== X-ray repair cross-complementing protein 5 (XRCC6) in Gallus gallus ==

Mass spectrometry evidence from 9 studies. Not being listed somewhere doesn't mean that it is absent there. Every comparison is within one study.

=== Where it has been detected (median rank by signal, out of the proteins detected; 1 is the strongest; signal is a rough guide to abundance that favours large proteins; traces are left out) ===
midbrain — #1400 of 5800 (1 study)
DT40 cells — #2000 of 5100 (2 studies, 1800 to 2200)
chondrogenic micromass culture — #2100 of 5900 (1 study)
DF-1 cells (Gallus gallus with Infectious bursal disease virus) — #1600 of 2900 (1 study)
bursa of Fabricius (Gallus gallus with Reticuloendotheliosis virus) — #2200 of 5600 (1 study)
DF-1 cells — #1600 of 2800 (1 study)
liver — #3200 of 5300 (1 study)
brain — #3900 of 6300 (1 study)

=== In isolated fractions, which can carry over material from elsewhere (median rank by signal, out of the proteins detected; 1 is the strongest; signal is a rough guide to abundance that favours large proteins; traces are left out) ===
DT40 cells, chromatin — #1600 of 5700 (1 study)

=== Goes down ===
chondrogenic micromass cultures from chicken embryonic limb bud chondroprogenitor cells | day 15 vs day 1 of chondrogenic culture | 1.6× (n=3)

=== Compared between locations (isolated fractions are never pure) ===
Gallus gallus embryo cells | migrasomes (collagen) vs cell body | 1.8× lower (n=3)
Gallus gallus embryo cells | migrasomes (trypsin) vs cell body | 1.7× lower (n=2)